== HNH domain-containing protein (PA0820) in Pseudomonas aeruginosa [Q9I5B9] ==

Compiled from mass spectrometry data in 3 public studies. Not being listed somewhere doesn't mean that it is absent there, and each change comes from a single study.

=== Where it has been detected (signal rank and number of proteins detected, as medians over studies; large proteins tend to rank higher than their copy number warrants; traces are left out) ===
• cultured cells [no. 1900 of 3800 (2 studies)]

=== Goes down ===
• oxaborole-resistant mutant 5 vs wild type, in Pseudomonas aeruginosa cultured in LB medium to early stationary phase: 2.4x (n=4)
• oxaborole-resistant mutant 7 vs wild type, in Pseudomonas aeruginosa cultured in LB medium to early stationary phase: 1.7x (n=4)
• oxaborole-resistant mutant 11 vs wild type, in Pseudomonas aeruginosa cultured in LB medium to early stationary phase: 2.1x (n=4)